hlgC – Gamma-hemolysin component C in Staphylococcus aureus [Q2FVK2]

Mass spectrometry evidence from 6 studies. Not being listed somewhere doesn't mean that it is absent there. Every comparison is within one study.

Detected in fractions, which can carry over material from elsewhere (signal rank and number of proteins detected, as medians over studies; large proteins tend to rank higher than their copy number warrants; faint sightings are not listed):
cultured cells, culture medium | no. 74 of 560 (2 studies, 56 to 92)

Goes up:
stationary phase vs exponential phase [Staphylococcus aureus NCTC8325 cultures in Mueller-Hinton broth]: 66× (n=4)
6 h vs 3 h of growth [secreted proteins from Staphylococcus aureus USA300 LAC cultures grown in TSB]: 3.6× (n=4)
TiO2 nanotube surface vs plain 3D-printed titanium surface [Staphylococcus aureus NCTC 8325 bacteria adhered to 3D-printed Ti-6Al-4V ELI surfaces for 8 h]: 1.7× (n=3)

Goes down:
crizotinib (0.5x MIC, 2 h) vs untreated [S. aureus Newman cultured in TSB]: 1.9× (n=3)
SS1045B (0.5 uM, 18 h) vs DMSO vehicle [culture supernatant (secretome) of methicillin-resistant Staphylococcus aureus MRSA-1369 grown in chemically defined medium]: 2.1× (n=3)